# Cavia porcellus TBCD (TFCD_C domain-containing protein) [H0VEQ7]

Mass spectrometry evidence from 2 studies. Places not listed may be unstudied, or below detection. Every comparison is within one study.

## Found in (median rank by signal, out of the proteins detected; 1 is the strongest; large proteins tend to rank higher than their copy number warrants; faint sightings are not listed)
choroid	rank 410 of 6700 (1 study)
retina	rank 460 of 6600 (1 study)
sclera	rank 1000 of 6100 (1 study)
cochlea	rank 820 of 1300 (1 study)